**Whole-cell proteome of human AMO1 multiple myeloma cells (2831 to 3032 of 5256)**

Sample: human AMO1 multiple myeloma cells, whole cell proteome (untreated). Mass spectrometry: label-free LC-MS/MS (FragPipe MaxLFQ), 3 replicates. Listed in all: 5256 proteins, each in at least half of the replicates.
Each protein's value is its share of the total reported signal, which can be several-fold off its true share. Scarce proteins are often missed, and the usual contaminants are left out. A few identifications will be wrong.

| rank | gene | protein name | abundance (ppm) | detected in |
| --- | --- | --- | --- | --- |
| 2831 | PTPN23 | Tyrosine-protein phosphatase non-receptor type 23 | 51 | 3/3 |
| 2832 | SPPL2A | Signal peptide peptidase-like 2A | 51 | 3/3 |
| 2833 | GNA13 | Guanine nucleotide-binding protein subunit alpha-13 | 51 | 3/3 |
| 2834 | PPOX | Protoporphyrinogen oxidase | 51 | 3/3 |
| 2835 | VPS26B | Vacuolar protein sorting-associated protein 26B | 51 | 3/3 |
| 2836 | SURF2 | Surfeit locus protein 2 | 51 | 3/3 |
| 2837 | EIF1AD | Probable RNA-binding protein EIF1AD | 51 | 3/3 |
| 2838 | FHIT | Bis(5'-adenosyl)-triphosphatase | 51 | 3/3 |
| 2839 | EXOSC8 | Exosome complex component RRP43 | 51 | 3/3 |
| 2840 | CCDC86 | Coiled-coil domain-containing protein 86 | 51 | 3/3 |
| 2841 | DHCR7 | 7-dehydrocholesterol reductase | 51 | 3/3 |
| 2842 | PURB | Transcriptional regulator protein Pur-beta | 51 | 3/3 |
| 2843 | AAGAB | Alpha- and gamma-adaptin-binding protein p34 | 51 | 3/3 |
| 2844 | USP48 | Ubiquitin carboxyl-terminal hydrolase 48 | 51 | 3/3 |
| 2845 | AAR2 | Protein AAR2 homolog | 51 | 3/3 |
| 2846 | HDAC6 | Protein deacetylase HDAC6 | 50 | 3/3 |
| 2847 | MON2 | Protein MON2 homolog | 50 | 3/3 |
| 2848 | BRCC3 | Lys-63-specific deubiquitinase BRCC36 | 50 | 3/3 |
| 2849 | SLC39A10 | Zinc transporter ZIP10 | 50 | 3/3 |
| 2850 | NCAM1 | Neural cell adhesion molecule 1 | 50 | 3/3 |
| 2851 | ARHGAP30 | Rho GTPase-activating protein 30 | 50 | 3/3 |
| 2852 | PIP4K2A | Phosphatidylinositol 5-phosphate 4-kinase type-2 alpha | 50 | 3/3 |
| 2853 | UPF2 | Regulator of nonsense transcripts 2 | 50 | 3/3 |
| 2854 | HCCS | Holocytochrome c-type synthase | 50 | 3/3 |
| 2855 | EP300 | Histone acetyltransferase p300 | 50 | 3/3 |
| 2856 | DDX10 | Probable ATP-dependent RNA helicase DDX10 | 50 | 3/3 |
| 2857 | DDX41 | Probable ATP-dependent RNA helicase DDX41 | 50 | 3/3 |
| 2858 | MMS19 | MMS19 nucleotide excision repair protein homolog | 50 | 3/3 |
| 2859 | ADAM22 | Disintegrin and metalloproteinase domain-containing protein 22 | 50 | 3/3 |
| 2860 | PUM2 | Pumilio homolog 2 | 50 | 3/3 |
| 2861 | KDM3B | Lysine-specific demethylase 3B | 50 | 3/3 |
| 2862 | CTSA | Lysosomal protective protein | 50 | 3/3 |
| 2863 | BABAM1 | BRISC and BRCA1-A complex member 1 | 50 | 3/3 |
| 2864 | GMEB1 | Glucocorticoid modulatory element-binding protein 1 | 50 | 3/3 |
| 2865 | PEX14 | Peroxisomal membrane protein PEX14 | 50 | 3/3 |
| 2866 | GTF3C5 | General transcription factor 3C polypeptide 5 | 50 | 3/3 |
| 2867 | DCAF7 | DDB1- and CUL4-associated factor 7 | 50 | 3/3 |
| 2868 | HEBP1 | Heme-binding protein 1 | 50 | 3/3 |
| 2869 | WAC | WW domain-containing adapter protein with coiled-coil | 50 | 3/3 |
| 2870 | ETHE1 | Persulfide dioxygenase ETHE1, mitochondrial | 50 | 3/3 |
| 2871 | UBE2O | (E3-independent) E2 ubiquitin-conjugating enzyme | 50 | 3/3 |
| 2872 | UBE2L6 | Ubiquitin/ISG15-conjugating enzyme E2 L6 | 50 | 3/3 |
| 2873 | AUH | Methylglutaconyl-CoA hydratase, mitochondrial | 50 | 3/3 |
| 2874 | AP1S2 | AP-1 complex subunit sigma-2 | 50 | 3/3 |
| 2875 | RNF181 | E3 ubiquitin-protein ligase RNF181 | 50 | 3/3 |
| 2876 | CDKN2AIP | CDKN2A-interacting protein | 50 | 3/3 |
| 2877 | HS2ST1 | Heparan sulfate 2-O-sulfotransferase 1 | 50 | 3/3 |
| 2878 | NGDN | Neuroguidin | 50 | 3/3 |
| 2879 | NRF1 | Nuclear respiratory factor 1 | 50 | 3/3 |
| 2880 | ARL3 | ADP-ribosylation factor-like protein 3 | 49 | 3/3 |
| 2881 | PLOD3 | Multifunctional procollagen lysine hydroxylase and glycosyltransferase LH3 | 49 | 3/3 |
| 2882 | AMPD3 | AMP deaminase 3 | 49 | 3/3 |
| 2883 | PHF14 | PHD finger protein 14 | 49 | 3/3 |
| 2884 | UFD1 | Ubiquitin recognition factor in ER-associated degradation protein 1 | 49 | 3/3 |
| 2885 | SYNE3 | Nesprin-3 | 49 | 3/3 |
| 2886 | RRP8 | Ribosomal RNA-processing protein 8 | 49 | 3/3 |
| 2887 | POLR1A | DNA-directed RNA polymerase I subunit RPA1 | 49 | 3/3 |
| 2888 | NOP53 | Ribosome biogenesis protein NOP53 | 49 | 3/3 |
| 2889 | AP3S1 | AP-3 complex subunit sigma-1 | 49 | 3/3 |
| 2890 | ANKFY1 | Rabankyrin-5 | 49 | 3/3 |
| 2891 | RFC1 | Replication factor C subunit 1 | 49 | 3/3 |
| 2892 | EXOSC5 | Exosome complex component RRP46 | 49 | 3/3 |
| 2893 | RBM28 | RNA-binding protein 28 | 49 | 3/3 |
| 2894 | ASMTL | Probable bifunctional dTTP/UTP pyrophosphatase/methyltransferase protein | 49 | 3/3 |
| 2895 | PALS2 | Protein PALS2 | 49 | 3/3 |
| 2896 | ALAD | Delta-aminolevulinic acid dehydratase | 49 | 3/3 |
| 2897 | C9orf78 | Splicing factor C9orf78 | 49 | 3/3 |
| 2898 | GLCCI1 | Glucocorticoid-induced transcript 1 protein | 49 | 3/3 |
| 2899 | ENO3 | Beta-enolase | 49 | 3/3 |
| 2900 | PRKAB1 | 5'-AMP-activated protein kinase subunit beta-1 | 49 | 3/3 |
| 2901 | COMMD10 | COMM domain-containing protein 10 | 49 | 3/3 |
| 2902 | RASA3 | Ras GTPase-activating protein 3 | 49 | 3/3 |
| 2903 | PRPSAP1 | Phosphoribosyl pyrophosphate synthase-associated protein 1 | 49 | 3/3 |
| 2904 | ROBO1 | Roundabout homolog 1 | 49 | 2/3 |
| 2905 | GPATCH4 | G patch domain-containing protein 4 | 49 | 3/3 |
| 2906 | SAAL1 | Protein SAAL1 | 49 | 3/3 |
| 2907 | MGAT2 | Alpha-1,6-mannosyl-glycoprotein 2-beta-N-acetylglucosaminyltransferase | 49 | 3/3 |
| 2908 | RTF1 | RNA polymerase-associated protein RTF1 homolog | 49 | 3/3 |
| 2909 | SORT1 | Sortilin | 49 | 3/3 |
| 2910 | CDC40 | Pre-mRNA-processing factor 17 | 49 | 3/3 |
| 2911 | MED28 | Mediator of RNA polymerase II transcription subunit 28 | 49 | 3/3 |
| 2912 | METAP1 | Methionine aminopeptidase 1 | 49 | 3/3 |
| 2913 | EDEM3 | ER degradation-enhancing alpha-mannosidase-like protein 3 | 49 | 3/3 |
| 2914 | IKBKG | NF-kappa-B essential modulator | 49 | 3/3 |
| 2915 | AMPD2 | AMP deaminase 2 | 49 | 3/3 |
| 2916 | RCN3 | Reticulocalbin-3 | 49 | 3/3 |
| 2917 | UBR5 | E3 ubiquitin-protein ligase UBR5 | 49 | 3/3 |
| 2918 | RABGGTA | Geranylgeranyl transferase type-2 subunit alpha | 49 | 3/3 |
| 2919 | GTF3C3 | General transcription factor 3C polypeptide 3 | 49 | 3/3 |
| 2920 | MAP1LC3B2 | Microtubule-associated protein 1 light chain 3 beta 2 | 49 | 3/3 |
| 2921 | MALT1 | Mucosa-associated lymphoid tissue lymphoma translocation protein 1 | 49 | 3/3 |
| 2922 | VAC14 | Protein VAC14 homolog | 48 | 3/3 |
| 2923 | ACTR10 | Actin-related protein 10 | 48 | 3/3 |
| 2924 | ALDH4A1 | Delta-1-pyrroline-5-carboxylate dehydrogenase, mitochondrial | 48 | 3/3 |
| 2925 | ARHGAP17 | Rho GTPase-activating protein 17 | 48 | 3/3 |
| 2926 | PAAF1 | Proteasomal ATPase-associated factor 1 | 48 | 3/3 |
| 2927 | LPIN1 | Phosphatidate phosphatase LPIN1 | 48 | 3/3 |
| 2928 | CRLF3 | Cytokine receptor-like factor 3 | 48 | 3/3 |
| 2929 | MNAT1 | CDK-activating kinase assembly factor MAT1 | 48 | 3/3 |
| 2930 | BCL2L11 | Bcl-2-like protein 11 | 48 | 3/3 |
| 2931 | ATF2 | Cyclic AMP-dependent transcription factor ATF-2 | 48 | 3/3 |
| 2932 | TRMT61A | tRNA (adenine(58)-N(1))-methyltransferase catalytic subunit TRMT61A | 48 | 3/3 |
| 2933 | ACAA1 | 3-ketoacyl-CoA thiolase, peroxisomal | 48 | 3/3 |
| 2934 | ERLIN1 | Erlin-1 | 48 | 3/3 |
| 2935 | VTI1B | Vesicle transport through interaction with t-SNAREs homolog 1B | 48 | 3/3 |
| 2936 | TMEM263 | Transmembrane protein 263 | 48 | 3/3 |
| 2937 | PGP | Glycerol-3-phosphate phosphatase | 48 | 3/3 |
| 2938 | CLEC16A | Protein CLEC16A | 48 | 2/3 |
| 2939 | CT45A10 | Cancer/testis antigen family 45 member A10 | 48 | 3/3 |
| 2940 | MTMR1 | Phosphatidylinositol-3-phosphate phosphatase MTMR1 | 48 | 3/3 |
| 2941 | GPAA1 | GPI-anchor transamidase component GPAA1 | 48 | 3/3 |
| 2942 | CUL5 | Cullin-5 | 48 | 3/3 |
| 2943 | ADAM10 | Disintegrin and metalloproteinase domain-containing protein 10 | 48 | 3/3 |
| 2944 | ARHGEF7 | Rho guanine nucleotide exchange factor 7 | 48 | 3/3 |
| 2945 | TLE3 | Transducin-like enhancer protein 3 | 48 | 3/3 |
| 2946 | FKBP15 | FK506-binding protein 15 | 48 | 3/3 |
| 2947 | NXF1 | Nuclear RNA export factor 1 | 48 | 3/3 |
| 2948 | WDR26 | WD repeat-containing protein 26 | 48 | 3/3 |
| 2949 | KIAA1217 | Sickle tail protein homolog | 48 | 3/3 |
| 2950 | AGO2 | Protein argonaute-2 | 48 | 3/3 |
| 2951 | WDR46 | WD repeat-containing protein 46 | 48 | 3/3 |
| 2952 | PIP4P1 | Type 1 phosphatidylinositol 4,5-bisphosphate 4-phosphatase | 48 | 3/3 |
| 2953 | ZNF598 | E3 ubiquitin-protein ligase ZNF598 | 48 | 3/3 |
| 2954 | POLDIP3 | Polymerase delta-interacting protein 3 | 48 | 3/3 |
| 2955 | ASCC3 | Activating signal cointegrator 1 complex subunit 3 | 48 | 3/3 |
| 2956 | WDR74 | WD repeat-containing protein 74 | 48 | 3/3 |
| 2957 | CUX1 | Protein CASP | 48 | 3/3 |
| 2958 | CASP7 | Caspase-7 | 48 | 3/3 |
| 2959 | UBE3C | Ubiquitin-protein ligase E3C | 48 | 3/3 |
| 2960 | TMEM167A | Protein kish-A | 48 | 3/3 |
| 2961 | WASH3P | Putative WAS protein family homolog 3 | 48 | 3/3 |
| 2962 | TERF2 | Telomeric repeat-binding factor 2 | 48 | 3/3 |
| 2963 | SUGP1 | SURP and G-patch domain-containing protein 1 | 48 | 3/3 |
| 2964 | SENP3 | Sentrin-specific protease 3 | 48 | 3/3 |
| 2965 | DCAF8 | DDB1- and CUL4-associated factor 8 | 48 | 3/3 |
| 2966 | SDCBP | Syntenin-1 | 48 | 3/3 |
| 2967 | AKNA | Microtubule organization protein AKNA | 48 | 3/3 |
| 2968 | POLR1D | DNA-directed RNA polymerases I and III subunit RPAC2 | 48 | 3/3 |
| 2969 | APBB1IP | Amyloid beta A4 precursor protein-binding family B member 1-interacting protein | 47 | 3/3 |
| 2970 | UTRN | Utrophin | 47 | 3/3 |
| 2971 | GRHPR | Glyoxylate reductase/hydroxypyruvate reductase | 47 | 3/3 |
| 2972 | ANKZF1 | tRNA endonuclease ANKZF1 | 47 | 3/3 |
| 2973 | GOLM1 | Golgi membrane protein 1 | 47 | 3/3 |
| 2974 | MYADM | Myeloid-associated differentiation marker | 47 | 3/3 |
| 2975 | DNAJC17 | DnaJ homolog subfamily C member 17 | 47 | 3/3 |
| 2976 | ASCC2 | Activating signal cointegrator 1 complex subunit 2 | 47 | 3/3 |
| 2977 | NOM1 | Nucleolar MIF4G domain-containing protein 1 | 47 | 3/3 |
| 2978 | MYCBP2 | E3 ubiquitin-protein ligase MYCBP2 | 47 | 3/3 |
| 2979 | GTF3C4 | General transcription factor 3C polypeptide 4 | 47 | 3/3 |
| 2980 | TMF1 | TATA element modulatory factor | 47 | 3/3 |
| 2981 | ADNP | Activity-dependent neuroprotector homeobox protein | 47 | 3/3 |
| 2982 | CCNT1 | Cyclin-T1 | 47 | 3/3 |
| 2983 | PHF6 | PHD finger protein 6 | 47 | 3/3 |
| 2984 | SYVN1 | E3 ubiquitin-protein ligase synoviolin | 47 | 3/3 |
| 2985 | PAK1IP1 | p21-activated protein kinase-interacting protein 1 | 47 | 3/3 |
| 2986 | EMC8 | ER membrane protein complex subunit 8 | 47 | 3/3 |
| 2987 | IBTK | Inhibitor of Bruton tyrosine kinase | 47 | 3/3 |
| 2988 | TRAM1 | Translocating chain-associated membrane protein 1 | 47 | 3/3 |
| 2989 | PRMT7 | Protein arginine N-methyltransferase 7 | 47 | 3/3 |
| 2990 | HSDL1 | Inactive hydroxysteroid dehydrogenase-like protein 1 | 47 | 3/3 |
| 2991 | YIPF5 | Protein YIPF5 | 47 | 3/3 |
| 2992 | DDX50 | ATP-dependent RNA helicase DDX50 | 47 | 3/3 |
| 2993 | PPM1B | Protein phosphatase 1B | 47 | 3/3 |
| 2994 | POLG2 | DNA polymerase subunit gamma-2 | 47 | 3/3 |
| 2995 | ASDURF | ASNSD1 upstream open reading frame protein | 47 | 3/3 |
| 2996 | MED15 | Mediator of RNA polymerase II transcription subunit 15 | 47 | 3/3 |
| 2997 | EIF1B | Eukaryotic translation initiation factor 1b | 47 | 3/3 |
| 2998 | BORCS7 | BLOC-1-related complex subunit 7 | 47 | 3/3 |
| 2999 | SLC16A3 | Monocarboxylate transporter 4 | 47 | 3/3 |
| 3000 | CRK | Adapter molecule crk | 47 | 3/3 |
| 3001 | QPRT | Nicotinate-nucleotide pyrophosphorylase [carboxylating] | 47 | 3/3 |
| 3002 | MGST1 | Microsomal glutathione S-transferase 1 | 47 | 3/3 |
| 3003 | PBRM1 | Protein polybromo-1 | 47 | 3/3 |
| 3004 | USP28 | Ubiquitin carboxyl-terminal hydrolase 28 | 47 | 3/3 |
| 3005 | PPCS | Phosphopantothenate--cysteine ligase | 47 | 3/3 |
| 3006 | PPWD1 | Peptidylprolyl isomerase domain and WD repeat-containing protein 1 | 47 | 3/3 |
| 3007 | PDCL3 | Phosducin-like protein 3 | 47 | 3/3 |
| 3008 | PPME1 | Protein phosphatase methylesterase 1 | 47 | 3/3 |
| 3009 | ZC3HC1 | Zinc finger C3HC-type protein 1 | 47 | 3/3 |
| 3010 | NISCH | Nischarin | 47 | 3/3 |
| 3011 | STX5 | Syntaxin-5 | 47 | 3/3 |
| 3012 | RPS19BP1 | Active regulator of SIRT1 | 47 | 3/3 |
| 3013 | APOOL | MICOS complex subunit MIC27 | 47 | 3/3 |
| 3014 | DTD1 | D-aminoacyl-tRNA deacylase 1 | 46 | 3/3 |
| 3015 | WASHC5 | WASH complex subunit 5 | 46 | 3/3 |
| 3016 | BRD7 | Bromodomain-containing protein 7 | 46 | 3/3 |
| 3017 | RCOR1 | REST corepressor 1 | 46 | 3/3 |
| 3018 | DLG3 | Disks large homolog 3 | 46 | 3/3 |
| 3019 | DHPS | Deoxyhypusine synthase | 46 | 3/3 |
| 3020 | WDR11 | WD repeat-containing protein 11 | 46 | 3/3 |
| 3021 | RSL24D1 | Probable ribosome biogenesis protein RLP24 | 46 | 3/3 |
| 3022 | LRRC40 | Leucine-rich repeat-containing protein 40 | 46 | 3/3 |
| 3023 | SERPINF1 | Pigment epithelium-derived factor | 46 | 3/3 |
| 3024 | IKZF1 | DNA-binding protein Ikaros | 46 | 3/3 |
| 3025 | CHD2 | Chromodomain-helicase-DNA-binding protein 2 | 46 | 3/3 |
| 3026 | ACBD7 | Acyl-CoA-binding domain-containing protein 7 | 46 | 3/3 |
| 3027 | SLC25A19 | Mitochondrial thiamine pyrophosphate carrier | 46 | 3/3 |
| 3028 | UBN2 | Ubinuclein-2 | 46 | 3/3 |
| 3029 | NPC1 | NPC intracellular cholesterol transporter 1 | 46 | 3/3 |
| 3030 | RPRD1A | Regulation of nuclear pre-mRNA domain-containing protein 1A | 46 | 3/3 |
| 3031 | POP1 | Ribonucleases P/MRP protein subunit POP1 | 46 | 3/3 |
| 3032 | PBXIP1 | Pre-B-cell leukemia transcription factor-interacting protein 1 | 46 | 3/3 |